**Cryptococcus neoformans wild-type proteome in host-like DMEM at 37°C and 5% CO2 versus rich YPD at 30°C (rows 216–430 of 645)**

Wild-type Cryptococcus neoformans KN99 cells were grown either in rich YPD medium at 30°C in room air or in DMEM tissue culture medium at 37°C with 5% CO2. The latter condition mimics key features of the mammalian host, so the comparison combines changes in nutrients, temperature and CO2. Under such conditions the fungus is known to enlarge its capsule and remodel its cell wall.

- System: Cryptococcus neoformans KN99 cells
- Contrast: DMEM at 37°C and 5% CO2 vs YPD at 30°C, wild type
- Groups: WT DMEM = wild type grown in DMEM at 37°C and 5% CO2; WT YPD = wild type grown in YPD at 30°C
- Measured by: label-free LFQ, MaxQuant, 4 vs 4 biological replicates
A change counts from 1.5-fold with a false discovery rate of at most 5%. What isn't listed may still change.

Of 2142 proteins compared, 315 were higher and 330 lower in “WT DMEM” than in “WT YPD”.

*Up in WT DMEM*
- CNAG_01547 WD-repeat protein; 2.8-fold, 4/4 agree, q=0.0002
- CNAG_05683 Uncharacterized protein; 2.8-fold, 4/4 agree, q=0.02
- CNAG_01052 Uncharacterized protein; 2.8-fold, 4/4 agree, q=0.0009
- CNAG_00995 Meiotic recombination-related protein; 2.8-fold, 4/4 agree, q=0.001
- CNAG_03708 Signal recognition particle subunit SRP72; 2.8-fold, 3/3 agree, q=0.02
- CNAG_04757 Mitochondrial protein; 2.8-fold, 4/4 agree, q=0.004
- CNAG_06723 Succinate dehydrogenase [ubiquinone] cytochrome b small subunit; 2.8-fold, 4/4 agree, q=0.009
- CNAG_03228 Universal stress protein; 2.8-fold, 4/4 agree, q=0.001
- CNAG_05120 Nicotinate phosphoribosyltransferase; 2.8-fold, 3/3 agree, q=0.004
- CNAG_04485 Long-chain acyl-CoA synthetase; 2.8-fold, 4/4 agree, q=0.0009
- CNAG_01375 Actin binding protein; 2.8-fold, 4/4 agree, q=0.0002
- GSY1 Glycogen [starch] synthase; 2.8-fold, 4/4 agree, q=0.0006
- CNAG_01751 Uncharacterized protein; 2.8-fold, 3/3 agree, q=0.003
- CNAG_03566 Uncharacterized protein; 2.7-fold, 4/4 agree, q=0.001
- CNAG_01823 Inositol-1-monophosphatase; 2.7-fold, 4/4 agree, q=0.002
- CNAG_04443 Dienelactone hydrolase domain-containing protein; 2.7-fold, 4/4 agree, q=0.002
- CNAG_02222 Phosphopantothenate-cysteine ligase; 2.7-fold, 4/4 agree, q=0.003
- SOD2 Superoxide dismutase [Mn], mitochondrial; 2.7-fold, 4/4 agree, q=0.0001
- CNAG_08016 Cytochrome b5 heme-binding domain-containing protein; 2.7-fold, 4/4 agree, q=0.01
- CNAG_00717 CUE domain-containing protein; 2.7-fold, 3/3 agree, q=0.006
- CNAG_04659 Pyruvate decarboxylase; 2.7-fold, 4/4 agree, q=0.0003
- CNAG_02503 Glutathione peroxidase; 2.7-fold, 4/4 agree, q=0.003
- CNAG_05596 Nuclear transport factor 2; 2.7-fold, 3/3 agree, q=0.005
- CNAG_03638 Heterokaryon incompatibility protein HET-C; 2.7-fold, 4/4 agree, q=0.02
- CNAG_03049 Ubiquitin-like domain-containing protein; 2.6-fold, 4/4 agree, q=0.002
- CNAG_04163 Uncharacterized protein; 2.6-fold, 4/4 agree, q=0.001
- CNAG_04687 stearoyl-CoA 9-desaturase; 2.6-fold, 4/4 agree, q=0.0005
- CNAG_02801 Thioredoxin; 2.6-fold, 4/4 agree, q=0.0007
- CNAG_06431 Short/branched chain specific acyl-CoA dehydrogenase, mitochondrial; 2.6-fold, 4/4 agree, q=0.005
- CNAG_00126 2-deoxy-D-gluconate 3-dehydrogenase; 2.6-fold, 4/4 agree, q=0.001
- CNAG_06279 Transportin-3; 2.6-fold, 4/4 agree, q=0.01
- CNAG_06668 Mitochondrial protein; 2.6-fold, 4/4 agree, q=0.05
- CNAG_03861 Cytochrome c oxidase subunit 6, mitochondrial; 2.5-fold, 4/4 agree, q=0.008
- CNAG_00686 Mitochondrial outer membrane protein OM14 C-terminal domain-containing protein; 2.5-fold, 4/4 agree, q=0.001
- CNAG_01128 hydroxyacylglutathione hydrolase; 2.5-fold, 4/4 agree, q=0.003
- CNAG_05068 GTP-binding protein ypt1; 2.5-fold, 4/4 agree, q=0.001
- CNAG_04460 RNA polymerase II transcription factor; 2.5-fold, 4/4 agree, q=0.001
- CNAG_02047 N-acetyltransferase domain-containing protein; 2.5-fold, 4/4 agree, q=0.006
- CNAG_00879 NAD-specific glutamate dehydrogenase; 2.5-fold, 4/4 agree, q=0.001
- CNAG_06767 ATP synthase subunit delta, mitochondrial; 2.5-fold, 4/4 agree, q=0.002
- CNAG_02263 GST N-terminal domain-containing protein; 2.5-fold, 4/4 agree, q=0.0006
- CNAG_02335 Sugar phosphate phosphatase; 2.5-fold, 4/4 agree, q=0.0002
- CNAG_01010 Mitochondrial fission process protein 1; 2.5-fold, 4/4 agree, q=0.0006
- CNAG_06287 Glutathione peroxidase; 2.5-fold, 4/4 agree, q=0.0004
- CNAG_00413 Nuclear protein; 2.4-fold, 4/4 agree, q=0.002
- CNAG_00858 Uncharacterized protein; 2.4-fold, 4/4 agree, q=0.01
- CNAG_07957 WD repeat and SOF domain-containing protein 1; 2.4-fold, 2/2 agree, q=0.04
- CNAG_03040 Transketolase; 2.4-fold, 4/4 agree, q=0.001
- CNAG_00091 Uncharacterized protein; 2.4-fold, 4/4 agree, q=0.001
- CNAG_00370 Polyubiquitin; 2.4-fold, 4/4 agree, q=0.02
- CNAG_01558 Chlorophyll synthesis pathway protein BchC; 2.4-fold, 4/4 agree, q=0.002
- CNAG_02079 Cytoplasmic protein; 2.4-fold, 4/4 agree, q=0.006
- CNAG_04320 Polysaccharide synthase Cps1p; 2.4-fold, 4/4 agree, q=0.05
- CNAG_02577 Ceramide very long chain fatty acid hydroxylase; 2.4-fold, 3/3 agree, q=0.004
- CNAG_00085 Anti-silencing function protein 1; 2.4-fold, 4/4 agree, q=0.04
- CNAG_04720 GTPase activating protein; 2.4-fold, 3/3 agree, q=0.01
- CNAG_02035 Triosephosphate isomerase; 2.4-fold, 4/4 agree, q=0.0003
- CNAG_02189 alpha-amylase; 2.4-fold, 4/4 agree, q=0.04
- CNAG_03892 Chaperonin GroES; 2.4-fold, 4/4 agree, q=0.002
- CNAG_04499 Clathrin light chain; 2.3-fold, 4/4 agree, q=0.006
- CNAG_05258 Glucose-methanol-choline oxidoreductase; 2.3-fold, 4/4 agree, q=0.002
- CNAG_06881 Ribosome maturation protein SDO1; 2.3-fold, 4/4 agree, q=0.002
- CNAG_00996 Dolichyl-phosphate-mannose--protein mannosyltransferase; 2.3-fold, 3/3 agree, q=0.004
- CNAG_03159 Cytoplasmic protein; 2.3-fold, 4/4 agree, q=0.005
- CNAG_07559 Glucose-6-phosphate 1-epimerase; 2.3-fold, 4/4 agree, q=0.002
- CNAG_00929 Caffeine-induced death protein 2; 2.3-fold, 3/3 agree, q=0.02
- CNAG_04743 Dolichyl-diphosphooligosaccharide--protein glycosyltransferase subunit WBP1; 2.3-fold, 4/4 agree, q=0.001
- CNAG_06533 ATP-dependent permease; 2.3-fold, 4/4 agree, q=0.01
- CNAG_04514 Mitogen-activated protein kinase; 2.3-fold, 4/4 agree, q=0.002
- CNAG_05559 Sec39 domain-containing protein; 2.3-fold, 3/3 agree, q=0.01
- cyn1 Cyanate hydratase; 2.3-fold, 4/4 agree, q=0.006
- CNAG_01895 COQ9 domain-containing protein; 2.3-fold, 2/2 agree, q=0.04
- CNAG_02568 UBA/TS-N domain-containing protein; 2.2-fold, 4/4 agree, q=0.002
- CNAG_04744 Mannose-6-phosphate isomerase; 2.2-fold, 4/4 agree, q=0.005
- CNAG_04039 Iron-sulfur cluster assembly protein; 2.2-fold, 4/4 agree, q=0.006
- CNAG_00065 Ran-binding protein 1; 2.2-fold, 4/4 agree, q=0.003
- CNAG_02985 Splicing factor YJU2; 2.2-fold, 2/2 agree, q=0.04
- CNAG_06026 Aspartate aminotransferase; 2.2-fold, 4/4 agree, q=0.001
- CNAG_03824 Solute carrier family 25 (Mitochondrial phosphate transporter), member 3; 2.2-fold, 4/4 agree, q=0.0008
- CNAG_06169 Uncharacterized protein; 2.2-fold, 4/4 agree, q=0.03
- CNAG_03412 chitinase; 2.2-fold, 4/4 agree, q=0.03
- CNAG_05060 Protein SYM1; 2.2-fold, 4/4 agree, q=0.004
- CNAG_03705 Uncharacterized protein; 2.2-fold, 4/4 agree, q=0.002
- LSM4 LSM complex subunit LSM4; 2.2-fold, 2/2 agree, q=0.02
- CNAG_02399 Glutathione reductase; 2.2-fold, 4/4 agree, q=0.002
- CNAG_07570 Synaptobrevin homolog YKT6; 2.2-fold, 4/4 agree, q=0.003
- CNAG_06738 Exocyst complex protein EXO70; 2.2-fold, 3/3 agree, q=0.02
- CNAG_02818 Aminomethyltransferase; 2.2-fold, 4/4 agree, q=0.002
- CNAG_01686 D-lactate dehydratase; 2.2-fold, 4/4 agree, q=0.002
- CNAG_01309 ADP-ribosylation factor-like protein 1; 2.1-fold, 3/3 agree, q=0.02
- CNAG_02817 GTP-binding protein ypt2; 2.1-fold, 4/4 agree, q=0.01
- CNAG_05462 cytochrome-b5 reductase; 2.1-fold, 4/4 agree, q=0.001
- CNAG_07744 1-phosphatidylinositol 4-kinase; 2.1-fold, 2/2 agree, q=0.01
- CNAG_03939 5-aminolevulinate synthase; 2.1-fold, 4/4 agree, q=0.03
- CNAG_03590 Casein kinase II subunit beta; 2.1-fold, 4/4 agree, q=0.02
- CNAG_04066 Endoribonuclease L-PSP; 2.1-fold, 4/4 agree, q=0.05
- CNAG_01355 Thioredoxin; 2.1-fold, 4/4 agree, q=0.04
- CNAG_04349 Phospholipid/glycerol acyltransferase domain-containing protein; 2.1-fold, 4/4 agree, q=0.02
- CNAG_05269 Proteasome subunit alpha type; 2.1-fold, 4/4 agree, q=0.003
- CNAG_06155 Conserved oligomeric Golgi complex subunit 4; 2.1-fold, 2/2 agree, q=0.03
- CNAG_00806 ATPase inhibitor, mitochondrial; 2.1-fold, 4/4 agree, q=0.04
- CNAG_05756 Mitochondrial protein; 2.1-fold, 4/4 agree, q=0.04
- CNAG_07590 V-type proton ATPase subunit C; 2.1-fold, 4/4 agree, q=0.002
- CNAG_00075 CsbD-like domain-containing protein; 2.1-fold, 4/4 agree, q=0.006
- CNAG_02501 Protein phosphatase inhibitor 2; 2.1-fold, 3/3 agree, q=0.03
- CNAG_03286 GOLD domain-containing protein; 2-fold, 3/3 agree, q=0.05
- CNAG_05260 Glutamate decarboxylase; 2-fold, 4/4 agree, q=0.003

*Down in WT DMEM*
- CNAG_07557 ATP-binding cassette transporter; 2.6-fold, 4/4 agree, q=0.01
- CNAG_02890 Large ribosomal subunit protein mL44; 2.6-fold, 3/3 agree, q=0.008
- CNAG_06277 Ribosomal RNA-processing protein 12; 2.6-fold, 3/3 agree, q=0.002
- CNAG_01750 Transcriptional coregulator SSA1; 2.6-fold, 4/4 agree, q=0.0004
- CNAG_01916 DNA mismatch repair protein; 2.6-fold, 3/3 agree, q=0.04
- CNAG_02208 Ribonucleoside-diphosphate reductase; 2.6-fold, 4/4 agree, q=0.02
- CNAG_00345 Delta-aminolevulinic acid dehydratase; 2.6-fold, 3/3 agree, q=0.02
- CNAG_04729 ATP-dependent RNA helicase; 2.6-fold, 3/3 agree, q=0.03
- CNAG_02810 Pumilio-family RNA binding protein, variant; 2.6-fold, 4/4 agree, q=0.003
- CNAG_05384 CDP-diacylglycerol-inositol 3-phosphatidyltransferase; 2.6-fold, 4/4 agree, q=0.005
- CNAG_03961 50S ribosomal protein L10; 2.6-fold, 4/4 agree, q=0.001
- CNAG_00140 U1 small nuclear ribonucleoprotein 70kDa; 2.6-fold, 4/4 agree, q=0.003
- CNAG_06381 DUF221-domain-containing protein; 2.5-fold, 4/4 agree, q=0.0004
- CNAG_00520 CCHC-type domain-containing protein; 2.5-fold, 4/4 agree, q=0.002
- CNAG_00101 Inositolphosphorylceramide synthase subunit Kei1-domain-containing protein; 2.5-fold, 3/3 agree, q=0.01
- CNAG_03951 Uncharacterized protein; 2.5-fold, 3/3 agree, q=0.03
- CNAG_05365 ribose-phosphate diphosphokinase; 2.5-fold, 4/4 agree, q=0.05
- LIA1 Deoxyhypusine hydroxylase; 2.5-fold, 4/4 agree, q=0.02
- CNAG_05348 Cell division control protein 42; 2.5-fold, 2/2 agree, q=0.01
- CNAG_01150 Omega-6 fatty acid desaturase (Delta-12 desaturase); 2.5-fold, 4/4 agree, q=0.01
- CNAG_00809 RNA helicase; 2.5-fold, 4/4 agree, q=0.0004
- ERB1 Ribosome biogenesis protein ERB1; 2.5-fold, 3/3 agree, q=0.01
- CNAG_02002 Uncharacterized protein; 2.5-fold, 4/4 agree, q=0.008
- CNAG_07510 Squalene synthase; 2.5-fold, 3/3 agree, q=0.03
- CNAG_00292 Zinc finger protein; 2.4-fold, 4/4 agree, q=0.0005
- CNAG_01153 Small subunit ribosomal protein S13e; 2.4-fold, 4/4 agree, q=0.005
- CNAG_01818 ATP synthase mitochondrial F1 complex assembly factor 2; 2.4-fold, 4/4 agree, q=0.02
- CNAG_04128 GTPase inhibitor; 2.4-fold, 2/2 agree, q=0.02
- CNAG_00377 DNA topoisomerase 2; 2.4-fold, 3/3 agree, q=0.02
- CNAG_06456 Pentatricopeptide repeat-containing protein-mitochondrial domain-containing protein; 2.4-fold, 4/4 agree, q=0.01
- CNAG_07941 YTH domain-containing protein; 2.4-fold, 3/3 agree, q=0.004
- CNAG_06007 U three protein 23; 2.4-fold, 4/4 agree, q=0.008
- CNAG_06352 CAP-Gly domain-containing protein; 2.4-fold, 3/3 agree, q=0.003
- CNAG_04770 Nucleolar essential protein 1; 2.4-fold, 4/4 agree, q=0.03
- CNAG_05140 Methylenetetrahydrofolate reductase; 2.4-fold, 4/4 agree, q=0.02
- CNAG_03747 Large subunit ribosomal protein L27Ae; 2.4-fold, 4/4 agree, q=0.01
- CNAG_02814 Glycerol-3-phosphate dehydrogenase; 2.4-fold, 4/4 agree, q=0.0009
- CNAG_03921 Uncharacterized protein; 2.4-fold, 3/3 agree, q=0.05
- CNAG_06645 Methylenetetrahydrofolate dehydrogenase (NAD ); 2.3-fold, 4/4 agree, q=0.002
- CNAG_01376 Stress response protein NST1; 2.3-fold, 3/3 agree, q=0.005
- CNAG_04698 Cytoplasmic protein; 2.3-fold, 4/4 agree, q=0.004
- CNAG_04159 RBR-type E3 ubiquitin transferase; 2.3-fold, 2/2 agree, q=0.01
- CNAG_01179 DNA-directed RNA polymerases I and III subunit RPAC1; 2.3-fold, 4/4 agree, q=0.004
- CNAG_01224 Large subunit ribosomal protein L18-A; 2.3-fold, 4/4 agree, q=0.004
- CNAG_04994 Signal recognition particle subunit SRP14; 2.3-fold, 3/3 agree, q=0.02
- CNAG_00418 S-adenosylmethionine synthase; 2.3-fold, 4/4 agree, q=0.0007
- CNAG_03928 AP complex subunit beta; 2.3-fold, 4/4 agree, q=0.02
- CNAG_03819 Sterol 24-C-methyltransferase; 2.3-fold, 3/3 agree, q=0.003
- CNAG_03789 Ribosome assembly factor mrt4; 2.3-fold, 4/4 agree, q=0.009
- CNAG_05782 Chromatin modification-related protein EAF3; 2.3-fold, 2/2 agree, q=0.03
- CNAG_01943 Translation initiation factor 4E; 2.3-fold, 4/4 agree, q=0.01
- CNAG_03920 Isocitrate dehydrogenase [NADP]; 2.3-fold, 4/4 agree, q=0.006
- CNAG_04448 Ribosomal protein L19; 2.2-fold, 4/4 agree, q=0.0005
- CNAG_03645 NET1-associated nuclear protein 1 (U3 small nucleolar RNA-associated protein 17), variant; 2.2-fold, 2/2 agree, q=0.01
- CNAG_03926 Methionine aminopeptidase; 2.2-fold, 4/4 agree, q=0.03
- CNAG_02917 Mitochondrial carrier; 2.2-fold, 4/4 agree, q=0.001
- CNAG_00447 CCT-beta; 2.2-fold, 4/4 agree, q=0.0002
- CNAG_00641 Transcription elongation factor SPT5; 2.2-fold, 4/4 agree, q=0.004
- CNAG_01676 tRNA (adenine(58)-N(1))-methyltransferase non-catalytic subunit TRM6; 2.2-fold, 4/4 agree, q=0.01
- CNAG_03944 Chaperone regulator; 2.2-fold, 4/4 agree, q=0.001
- CNAG_02437 rRNA biogenesis protein RRP5; 2.2-fold, 4/4 agree, q=0.006
- CNAG_04580 ATP-dependent RNA helicase; 2.2-fold, 4/4 agree, q=0.003
- CNAG_01641 DNA polymerase phi subunit; 2.2-fold, 4/4 agree, q=0.003
- CNAG_07535 Small subunit ribosomal protein S16; 2.2-fold, 4/4 agree, q=0.01
- CNAG_00108 RuvB-like helicase; 2.2-fold, 4/4 agree, q=0.006
- CNAG_02445 Phosphoacetylglucosamine mutase; 2.2-fold, 4/4 agree, q=0.008
- CNAG_01390 adenine phosphoribosyltransferase; 2.2-fold, 4/4 agree, q=0.001
- CNAG_01039 Superkiller protein 3; 2.2-fold, 4/4 agree, q=0.02
- CNAG_06792 Protein-vacuolar targeting-related protein; 2.2-fold, 2/2 agree, q=0.05
- CNAG_06076 Cytoplasmic protein; 2.2-fold, 4/4 agree, q=0.04
- CNAG_01400 Phospho-2-dehydro-3-deoxyheptonate aldolase; 2.2-fold, 4/4 agree, q=0.004
- CNAG_07382 Uncharacterized protein; 2.1-fold, 4/4 agree, q=0.005
- CNAG_06920 ubiquitinyl hydrolase 1; 2.1-fold, 4/4 agree, q=0.02
- CNAG_04304 T-complex protein 1 subunit zeta; 2.1-fold, 4/4 agree, q=0.006
- CNAG_05858 Small ribosomal subunit protein mS41; 2.1-fold, 2/2 agree, q=0.05
- CNAG_05768 Nitrogen regulatory protein areA GATA-like domain-containing protein; 2.1-fold, 4/4 agree, q=0.006
- CNAG_05764 Small subunit ribosomal protein S5; 2.1-fold, 3/3 agree, q=0.008
- CNAG_03603 ATP-dependent RNA helicase; 2.1-fold, 4/4 agree, q=0.01
- CNAG_02806 Solute carrier family 30 (Zinc transporter), member 1, variant; 2.1-fold, 3/3 agree, q=0.05
- CNAG_04010 GTP cyclohydrolase 1; 2.1-fold, 4/4 agree, q=0.004
- CNAG_03602 U3 small nucleolar RNA-associated protein 5; 2.1-fold, 4/4 agree, q=0.01
- CNAG_00640 40S ribosomal protein S4; 2.1-fold, 4/4 agree, q=0.003
- CNAG_00845 Establishment of cell polarity protein; 2.1-fold, 4/4 agree, q=0.04
- ADE57 Bifunctional purine biosynthetic protein ADE5,7; 2.1-fold, 4/4 agree, q=0.001
- CNAG_01364 guanylate kinase; 2.1-fold, 4/4 agree, q=0.02
- CNAG_01840 Tubulin beta chain; 2.1-fold, 4/4 agree, q=0.002
- CNAG_03567 non-specific serine/threonine protein kinase; 2.1-fold, 4/4 agree, q=0.02
- CNAG_05875 Holocytochrome c-type synthase; 2.1-fold, 2/2 agree, q=0.04
- CNAG_02977 Metal resistance protein ycf1; 2.1-fold, 4/4 agree, q=0.02
- CNAG_02502 RNA helicase; 2-fold, 4/4 agree, q=0.03
- CNAG_03655 PH domain-containing protein; 2-fold, 3/3 agree, q=0.01
- CNAG_00987 Prefoldin subunit 3; 2-fold, 3/3 agree, q=0.02
- CNAG_05111 Uncharacterized protein; 2-fold, 3/3 agree, q=0.03
- CNAG_00044 Ribosome assembly protein 1; 2-fold, 4/4 agree, q=0.01
- CNAG_07660 Pyruvate dehydrogenase E1 component subunit alpha; 2-fold, 4/4 agree, q=0.001
- CNAG_00337 Uncharacterized protein; 2-fold, 3/3 agree, q=0.03
- CNAG_00703 Large subunit ribosomal protein L31e; 2-fold, 4/4 agree, q=0.02
- COQ6 Ubiquinone biosynthesis monooxygenase COQ6, mitochondrial; 2-fold, 2/2 agree, q=0.03
- CNAG_02145 Uncharacterized protein; 2-fold, 4/4 agree, q=0.02
- NAT10 RNA cytidine acetyltransferase; 2-fold, 4/4 agree, q=0.01
- CNAG_02982 U3 small nucleolar RNA-associated protein 13; 2-fold, 4/4 agree, q=0.01
- CNAG_00770 DNA mismatch repair protein MSH2; 2-fold, 4/4 agree, q=0.01
- CNAG_02316 RNase III domain-containing protein; 2-fold, 3/3 agree, q=0.02
- CNAG_05360 ATP-dependent RNA helicase; 2-fold, 4/4 agree, q=0.01
- CNAG_02130 RNA-binding protein 39; 2-fold, 4/4 agree, q=0.03
- CNAG_06400 Plasma membrane ATPase; 2-fold, 4/4 agree, q=0.001
- CNAG_06222 Large subunit ribosomal protein L32e; 2-fold, 4/4 agree, q=0.02
- CNAG_06611 DNA-directed RNA polymerase subunit beta; 2-fold, 4/4 agree, q=0.01